Homo sapiens LDAH – Lipid droplet-associated hydrolase (entries 1 to 228 of 456)

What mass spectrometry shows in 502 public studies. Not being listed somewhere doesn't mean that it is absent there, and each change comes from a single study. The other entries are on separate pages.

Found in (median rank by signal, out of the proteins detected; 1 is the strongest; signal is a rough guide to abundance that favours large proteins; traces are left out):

  colorectal cancer organoids — rank 410 of 6200 (3 studies, 270 to 4200)
  adrenal gland — rank 990 of 6300 (3 studies, 260 to 1100)
  KCNR cells — rank 1300 of 8700 (1 study)
  glioma stem cells — rank 1200 of 7000 (3 studies, 1200 to 5700)
  MAST109 cells — rank 1400 of 8700 (1 study)
  Mast97 cells — rank 1600 of 8700 (1 study)
  iPSC-derived endothelial cells — rank 1500 of 6700 (1 study)
  BE(2)-C cells — rank 1500 of 5400 (2 studies, 1200 to 1700)
  platelets — rank 1200 of 3800 (2 studies, 710 to 1800)
  substantia nigra — rank 1500 of 5200 (1 study)
  CD4+ T cells — rank 1800 of 7700 (2 studies, 1100 to 2500)
  HMy2.C1R cells — rank 1800 of 7700 (1 study)
  H441 cells — rank 1800 of 7700 (2 studies, 1600 to 2100)
  SH-SY5Y cells — rank 1900 of 7500 (13 studies, middle half 1500 to 2100)
  telencephalic organoids — rank 1700 of 5900 (1 study)
  hESC-derived organoids — rank 1900 of 7200 (1 study)
  patient-derived tumoroids — rank 1900 of 6600 (1 study)
  brain endothelial cells — rank 2100 of 8500 (1 study)
  diffuse intrinsic pontine glioma cells — rank 1200 of 2600 (1 study)
  granulosa cells — rank 1600 of 4600 (3 studies, 1400 to 2900)
  iPSC-derived astrocytes — rank 1900 of 6800 (3 studies, 1700 to 2300)
  Ramos cells — rank 1900 of 6700 (2 studies, 1800 to 2100)
  subcutaneous adipose tissue — rank 1600 of 4800 (2 studies, 800 to 2500)
  pancreatic islets — rank 2000 of 6900 (1 study)
  HFF-1 cells — rank 2000 of 6500 (2 studies, 780 to 3100)
  endothelial colony forming cells — rank 2300 of 8300 (1 study)
  testis — rank 1100 of 2000 (1 study)
  cardiac endothelial cells — rank 2300 of 8400 (1 study)
  SUM159PT cells — rank 1900 of 5800 (2 studies, 1500 to 2300)
  iPSC-derived macrophages — rank 1800 of 5300 (3 studies, 1800 to 3300)
  MEG-01 cells — rank 2200 of 7300 (2 studies, 1100 to 3300)
  kidney endothelial cells — rank 2400 of 8500 (1 study)
  pluripotent stem cells — rank 1900 of 5600 (1 study)
  DU145 cells — rank 2000 of 6200 (2 studies, 2000 to 2100)
  EGI-1 cells — rank 2000 of 5800 (1 study)
  chronic lymphocytic leukemia cells — rank 1600 of 3400 (2 studies, 1300 to 1800)
  iPSC-derived neurons — rank 2400 of 8100 (3 studies, 1300 to 4300)
  exocrine pancreas — rank 2200 of 6700 (1 study)
  aortic endothelial cells — rank 2500 of 8600 (1 study)
  induced neurons — rank 2400 of 7600 (3 studies, 1800 to 3800)
  cultured adipocytes — rank 2100 of 6000 (1 study)
  T-REx-293 cells — rank 2600 of 8900 (1 study)
  lung endothelial cells — rank 2500 of 8500 (1 study)
  stem cell-derived islets — rank 1900 of 4700 (1 study)
  lymphoma cell lines — rank 2600 of 9100 (1 study)
  vertebra — rank 2100 of 5700 (1 study)
  PSN1 cells — rank 2600 of 8900 (1 study)
  MV4-11 cells — rank 2300 of 6700 (5 studies, 1200 to 3900)
  liver endothelial cells — rank 2600 of 8400 (1 study)
  MEL202 R625G-DEG cells — rank 2500 of 7900 (1 study)
  neural stem cells — rank 2600 of 8400 (2 studies, 2000 to 3200)
  differentiated neural progenitor cells — rank 2200 of 5900 (1 study)
  skull — rank 1900 of 4200 (2 studies, 1300 to 2400)
  occipital artery — rank 1900 of 4200 (1 study)
  blood outgrowth endothelial cells — rank 2700 of 8300 (1 study)
  primary hepatocytes — rank 2200 of 5400 (2 studies, 2100 to 2300)
  LP-1 cells — rank 2700 of 8100 (1 study)
  U1 cells (Homo sapiens with Human immunodeficiency virus 1) — rank 2400 of 6400 (1 study)
  cerebral cortex — rank 2200 of 5500 (1 study)
  pluripotent stem cell-derived neurons — rank 1900 of 4100 (1 study)
  colon cancer cells — rank 2400 of 6100 (1 study)
  meninges — rank 1700 of 3100 (1 study)
  LUHMES cells — rank 2100 of 4700 (2 studies, 1800 to 2400)
  skin-derived mast cells — rank 1900 of 4100 (1 study)
  neuroblastoma cells — rank 1900 of 3800 (1 study)
  HMC3 cells — rank 2800 of 8100 (2 studies, 1100 to 4400)
  anterior lens capsule — rank 2300 of 5500 (1 study)
  iPSC-derived myoblasts — rank 2300 of 5700 (1 study)
  neural progenitor cells — rank 2500 of 6500 (4 studies, 1200 to 2700)
  U-87 MG cells — rank 2800 of 7900 (2 studies, 990 to 4500)
  vertebra bone marrow — rank 2300 of 5400 (1 study)
  HepG2 cells — rank 2600 of 7000 (16 studies, middle half 2100 to 3000)
  NCI-H660 cells — rank 3100 of 9500 (1 study)
  cholangiocytes — rank 2700 of 7500 (1 study)
  iPSC-derived neural cells — rank 2900 of 8300 (1 study)
  iPS cells — rank 2700 of 7100 (2 studies, 2600 to 2800)
  iPSC-derived podocytes — rank 1900 of 3400 (1 study)
  pancreatic cancer cells — rank 2700 of 7000 (2 studies, 2100 to 3300)
  iPSC-derived cardiomyocyte differentiation culture — rank 2100 of 4400 (1 study)
  OCI-Ly1 cells — rank 2900 of 7900 (1 study)
  iPSC-derived astrocytes (Homo sapiens with JC polyomavirus) — rank 2800 of 7600 (1 study)
  mature monocyte-derived dendritic cells — rank 2000 of 3800 (1 study)
  glioblastoma cells — rank 3000 of 8700 (2 studies, 2500 to 3600)
  K562 cells — rank 2600 of 6200 (18 studies, middle half 1900 to 3100)
  NB1 cells — rank 3000 of 8300 (2 studies, 1500 to 4500)
  pancreatic β-like cell spheroids — rank 1600 of 2400 (1 study)
  MelJuSo cells — rank 2700 of 6700 (1 study)
  LNCaP cells — rank 2600 of 6400 (4 studies, 1500 to 3700)
  temporal artery — rank 2100 of 4200 (1 study)
  hepatocytes — rank 2200 of 4300 (6 studies, 1700 to 2900)
  IMR-90 cells — rank 2900 of 7500 (1 study)
  A549 cells (Homo sapiens with Influenza A virus) — rank 3100 of 8600 (3 studies, 2700 to 3200)
  iPSC-derived cortical neurons — rank 2500 of 5500 (2 studies, 1800 to 3200)
  KM12L4a cells — rank 2600 of 5600 (1 study)
  astrocytes (Homo sapiens with Human immunodeficiency virus 1 with Severe acute respiratory syndrome coronavirus 2) — rank 2600 of 5600 (1 study)
  acute myeloid leukemia cells — rank 2200 of 4300 (1 study)
  AML cells — rank 2600 of 5800 (4 studies, 2200 to 3700)
  temporal cortex — rank 2500 of 5300 (1 study)
  colorectal adenoma — rank 2700 of 6300 (2 studies, 2500 to 2900)
  A549 cells (Homo sapiens with Human adenovirus C serotype 5) — rank 2600 of 5600 (1 study)
  astrocytes — rank 2400 of 4800 (2 studies, 1900 to 2900)
  Ewing sarcoma cells — rank 3000 of 7300 (1 study)
  SK-N-BE(2) cells (Homo sapiens with Human alphaherpesvirus 3) — rank 2600 of 5600 (1 study)
  HAP1 cells — rank 3000 of 7100 (10 studies, middle half 2400 to 3300)
  A549-ACE2 cells — rank 2800 of 6300 (1 study)
  EBC-1 cells — rank 3000 of 7100 (1 study)
  MOLM-13 cells — rank 3100 of 7600 (2 studies, 2200 to 4000)
  dermal fibroblasts — rank 2800 of 6200 (4 studies, 1800 to 4000)
  LGG275 astrocytoma cells — rank 2600 of 5300 (1 study)
  double-positive cells — rank 2700 of 5800 (1 study)
  HT-29 cells — rank 3100 of 7500 (5 studies, 2200 to 4600)
  Caco-2 cells — rank 2500 of 4900 (4 studies, 2000 to 3900)
  skin tumor — rank 2900 of 6500 (1 study)
  kidney — rank 2600 of 5200 (2 studies, 2200 to 2900)
  induced hepatocytes — rank 2700 of 5900 (1 study)
  coronary artery endothelial cells — rank 2500 of 4800 (2 studies, 2200 to 2700)
  SW480 cells — rank 3200 of 7900 (5 studies, 3000 to 3800)
  AMO-1 cells — rank 2600 of 5300 (1 study)
  pelvis — rank 2600 of 5400 (1 study)
  astrocytes (Homo sapiens with Severe acute respiratory syndrome coronavirus 2) — rank 2700 of 5600 (1 study)
  HepAD38 cells — rank 2400 of 4400 (1 study)
  PEO1 cells — rank 2800 of 6300 (1 study)
  placenta barrier model — rank 3000 of 7000 (1 study)
  Jurkat cells — rank 2900 of 6500 (13 studies, middle half 2700 to 3700)
  SK-N-BE(2)-C cells — rank 2500 of 4700 (1 study)
  iPSC-derived neuronal cells — rank 3200 of 7600 (1 study)
  HUVEC — rank 3100 of 7500 (4 studies, 1700 to 3800)
  A549-ACE2 cells (Homo sapiens with Severe acute respiratory syndrome coronavirus 2) — rank 2900 of 6300 (1 study)
  iPSC-derived midbrain progenitor cells — rank 3000 of 6700 (1 study)
  A549 cells — rank 3100 of 7300 (17 studies, middle half 2800 to 4200)
  bone marrow plasma cells — rank 2600 of 4900 (2 studies, 1800 to 3300)
  JeKo-1 cells — rank 2700 of 5500 (1 study)
  brain organoids (Homo sapiens with Oropouche virus) — rank 2700 of 5200 (1 study)
  leukemic stem/progenitor cells — rank 3300 of 7800 (1 study)
  Burkitt lymphoma tumor — rank 2600 of 4900 (1 study)
  iPSC-derived midbrain dopaminergic neurons — rank 3100 of 6800 (2 studies, 2600 to 3500)
  medulloblastoma tumor — rank 3400 of 8300 (1 study)
  hepatocyte-like cells — rank 2200 of 3300 (1 study)
  NBL-S cells — rank 2300 of 3900 (1 study)
  cultured cancer cells — rank 3500 of 8300 (1 study)
  OE19 cells — rank 2200 of 3200 (1 study)
  jejunal enteroids — rank 3100 of 6700 (1 study)
  JJN-3 cells — rank 3500 of 8400 (1 study)
  induced pluripotent stem cells — rank 3300 of 7800 (13 studies, middle half 2700 to 3600)
  bone marrow stromal stem cells — rank 2300 of 3700 (1 study)
  MM.1S cells — rank 2900 of 5900 (7 studies, 910 to 4200)
  IMR-32 cells — rank 2100 of 3200 (1 study)
  SaOS-2 cells — rank 3200 of 7000 (1 study)
  RERF-LC-KJ cells — rank 2200 of 3300 (1 study)
  NCI-H929 cells — rank 3500 of 8500 (1 study)
  monocyte-derived mature dendritic cells — rank 2400 of 3900 (1 study)
  Purkinje cells — rank 2200 of 3400 (1 study)
  neurons — rank 2900 of 5800 (1 study)
  carotid atherosclerotic plaque — rank 2600 of 4400 (1 study)
  enteroids — rank 3100 of 6300 (1 study)
  intestinal organoid monolayers (Homo sapiens with microbial community) — rank 3100 of 6300 (1 study)
  N/TERT-1 keratinocytes — rank 3200 of 6900 (1 study)
  embryonic stem cells — rank 3300 of 7200 (5 studies, 2800 to 4700)
  medulloblastoma — rank 3400 of 7700 (2 studies)
  embryoid bodies — rank 3300 of 7200 (1 study)
  THP-1 cells — rank 3100 of 6100 (4 studies, 630 to 3800)
  fibroblasts — rank 3300 of 7300 (3 studies, 2800 to 4800)
  THP-1 macrophages — rank 2900 of 5600 (1 study)
  peripheral blood mononuclear cells — rank 3000 of 5900 (3 studies, 2300 to 3800)
  skull bone marrow — rank 2600 of 4300 (1 study)
  iPSC-derived microglia — rank 2800 of 5000 (2 studies, 2000 to 3600)
  Flp-In 293 cells — rank 3400 of 7700 (1 study)
  pancreas — rank 3100 of 6200 (1 study)
  SW1463 cells — rank 3700 of 8600 (1 study)
  SEM cells — rank 3600 of 8100 (1 study)
  iPSC-derived cardiac cells — rank 3300 of 6800 (1 study)
  HEL92.1.7 cells — rank 3000 of 5800 (1 study)
  SK-N-BE(2) cells — rank 3200 of 6600 (2 studies, 2300 to 4100)
  LS1034 cells — rank 3500 of 7900 (1 study)
  pelvis bone marrow — rank 3000 of 5500 (1 study)
  hematopoietic stem cells — rank 2300 of 3500 (1 study)
  KM12C cells — rank 3300 of 6800 (1 study)
  NALM-6 cells — rank 3600 of 8100 (1 study)
  colon goblet cells — rank 3300 of 6800 (1 study)
  K029A cells — rank 3300 of 6600 (1 study)
  rectal cancer — rank 2500 of 4000 (1 study)
  mobilized peripheral blood CD34+ cells — rank 3700 of 8300 (1 study)
  jejunal enterocytes — rank 3200 of 6200 (1 study)
  colorectal tumor — rank 3600 of 8000 (2 studies, 2600 to 4700)
  OE33 cells — rank 3000 of 5500 (1 study)
  liver — rank 2800 of 4900 (14 studies, middle half 2600 to 3100)
  MDA-MB-415 cells — rank 2600 of 4000 (1 study)
  bile duct — rank 2800 of 4600 (1 study)
  jejunal mucosa — rank 3300 of 6400 (1 study)
  HEK293 Flp-In cells — rank 3800 of 8400 (1 study)
  liver sinusoidal endothelial cells — rank 3400 of 6800 (1 study)
  AGS cells — rank 3000 of 5200 (2 studies, 2900 to 3100)
  limbal epithelial stem cells — rank 2700 of 4100 (1 study)
  peripheral blood leukemia cells — rank 3100 of 5600 (3 studies, 2900 to 3600)
  OCI-AML2 cells — rank 3000 of 5200 (2 studies, 2500 to 3600)
  peripheral blood leukocytes — rank 2700 of 4100 (1 study)
  HEL cells — rank 3100 of 5500 (1 study)
  trophectoderm-like cells — rank 3900 of 8600 (1 study)
  OVCAR-3 cells — rank 3900 of 8700 (2 studies, 3600 to 4200)
  dentate gyrus — rank 2900 of 4900 (1 study)
  iPSC-derived cardiomyocytes — rank 3400 of 6500 (3 studies, 3100 to 3500)
  T24 cells — rank 3700 of 7700 (2 studies, 3400 to 4000)
  MCF10A cells — rank 3700 of 7800 (2 studies, 3700 to 3800)
  cerebral organoids — rank 3400 of 6500 (6 studies, 2500 to 5000)
  A549-hACE2 cells — rank 3500 of 6700 (1 study)
  lentoid bodies — rank 4000 of 8700 (1 study)
  A375 cells — rank 3800 of 8000 (4 studies, 3000 to 4400)
  A549-hACE2 cells (Homo sapiens with Severe acute respiratory syndrome coronavirus 2) — rank 3500 of 6700 (1 study)
  thoracic aorta — rank 3500 of 6800 (1 study)
  myotubes — rank 3000 of 4800 (1 study)
  CD8+ CAR-T cells — rank 3400 of 6400 (1 study)
  peripheral blood AML blasts — rank 3200 of 5500 (1 study)
  RH36 cells — rank 2800 of 4300 (1 study)
  QBI-293 cells — rank 3600 of 7000 (1 study)
  U2OS cells — rank 4200 of 9300 (2 studies, 3800 to 4500)
  umbilical vein endothelial cells — rank 3400 of 6200 (2 studies, 3000 to 3800)
  intestinal epithelial cell monolayers — rank 3200 of 5500 (1 study)
  MM6 cells — rank 3300 of 5900 (1 study)
  pancreatic duct-like organoids — rank 3100 of 5200 (2 studies, 2700 to 3500)
  WM239A cells — rank 3700 of 7200 (1 study)
  articular chondrocytes — rank 3700 of 7200 (1 study)
  breast tumor — rank 2800 of 4100 (1 study)
  Calu-3 cells — rank 3700 of 7400 (2 studies, 3700 to 3800)
  HT-1080 cells — rank 4000 of 8500 (2 studies, 3200 to 4800)
  KG-1 cells — rank 3400 of 6000 (1 study)
  microglia — rank 3700 of 7200 (1 study)
  monocyte-derived mature dendritic cells (Homo sapiens with Human alphaherpesvirus 2) — rank 2700 of 3900 (1 study)
  HCT-15 cells — rank 3300 of 5900 (2 studies, 3100 to 3600)